Glutathione peroxidase 3 (Gpx3) in Rattus norvegicus [P23764]

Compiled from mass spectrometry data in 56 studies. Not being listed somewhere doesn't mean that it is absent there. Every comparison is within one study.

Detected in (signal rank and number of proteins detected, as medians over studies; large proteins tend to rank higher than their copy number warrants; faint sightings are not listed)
- glomerulus | rank 15 of 6200 (1 study)
- kidney | rank 100 of 4000 (6 studies, 48 to 110)
- kidney tubules | rank 220 of 5900 (1 study)
- blood plasma | rank 48 of 230 (3 studies, 47 to 49)
- lung | rank 380 of 5100 (3 studies, 340 to 680)
- urine | rank 240 of 1900 (1 study)
- tendon | rank 94 of 220 (1 study)
- periodontal ligament | rank 210 of 600 (1 study)
- biotube graft | rank 380 of 1600 (1 study)
- prostate | rank 650 of 3900 (1 study)
- cochlea | rank 500 of 2000 (1 study)
- cerebrospinal fluid | rank 370 of 990 (1 study)
- heart | rank 920 of 4000 (11 studies, middle half 770 to 970)
- skeletal muscle | rank 740 of 2600 (2 studies, 730 to 760)
- blood | rank 550 of 1400 (1 study)
- skin | rank 420 of 780 (1 study)
- heart left ventricle | rank 1100 of 3300 (4 studies, 730 to 1700)
- neurointermediate lobe of pituitary | rank 1600 of 7400 (2 studies, 1300 to 1800)
- colon | rank 810 of 1800 (1 study)
- bone marrow mesenchymal stromal cells | rank 1600 of 7300 (1 study)
- heart ventricle | rank 900 of 2100 (1 study)
- muscle | rank 770 of 1400 (1 study)
- spleen | rank 1100 of 2600 (1 study)
- right ventricle | rank 680 of 1000 (1 study)
- submandibular gland | rank 1500 of 4700 (1 study)
- primitive heart tube | rank 2100 of 7100 (1 study)
- heart primordium | rank 2300 of 7200 (1 study)
- testis | rank 1700 of 3000 (4 studies, 1200 to 2300)
- ovary | rank 1600 of 2400 (1 study)
- liver | rank 2100 of 3500 (8 studies, middle half 1700 to 2500)
- spinal cord | rank 2800 of 5500 (4 studies, 1400 to 4500)
- cardiomyocytes | rank 2900 of 5500 (1 study)
- thymus | rank 2700 of 3800 (1 study)
- trigeminal ganglion | rank 3100 of 4800 (1 study)
- frontal cortex | rank 4600 of 6700 (1 study)

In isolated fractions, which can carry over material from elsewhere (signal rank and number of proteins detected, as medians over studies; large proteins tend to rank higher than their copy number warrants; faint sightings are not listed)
- blood plasma, depleted of abundant proteins | rank 32 of 2800 (2 studies, 9 to 56)
- juxtamedullary renal cortex, depleted of abundant proteins | rank 230 of 1500 (1 study)
- outer renal cortex, depleted of abundant proteins | rank 230 of 1500 (1 study)

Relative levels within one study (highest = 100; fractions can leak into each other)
- kidney 100, lung 22, heart 18, skeletal muscle 9, down to brain 1
- kidney 100, lung 22, skeletal muscle 9, testis 2

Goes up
- colon tissue of rats | LD4 photodynamic therapy vs untreated TNBS colitis model | 2.6x (n=3)
- heart tissue of rats | myocardial infarction vs sham operation, 15 days after operation | 1.9x (n=3)
- heart tissue of rats | 15 days vs day of myocardial infarction, untreated | 1.6x (n=3)
- left ventricular myocardium of adult male Sprague-Dawley rats | 4 h after 13.5 min ischemia-reperfusion vs early time point, without preconditioning | 1.5x (n=8)
- lung tissue of rats | 6 h after oleic acid vs before treatment | 2.4x (n=3)
- lung tissue of rats | 24 h after oleic acid vs before treatment | 1.7x (n=3)
- spinal cord of adult Sprague-Dawley rats | cryoapplication spinal cord injury site vs intact (15 h) | 3.8x (n=2)

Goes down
- colon tissue of rats | TNBS-induced ulcerative colitis vs untreated control | 3.4x (n=3)
- liver of adult female Wistar rats | pregnancy (day 18 of gestation) vs non-pregnant | 2x (n=7)

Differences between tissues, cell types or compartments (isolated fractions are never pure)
- Rattus norvegicus | kidney vs lung | 5x higher (n=8, technical repeats)
- Rattus norvegicus | tubules vs glomeruli, after ex vivo perifusion | 6.9x lower (n=3)
- Rattus norvegicus | lung vs kidney | 4.9x lower (n=4)
- Rattus norvegicus | skeletal muscle vs liver, both fresh frozen | 2.2x higher (n=4)
- Rattus norvegicus | leg muscle vs kidney | 10x lower (n=4)
- Rattus norvegicus | testis vs kidney | 46x lower (n=4)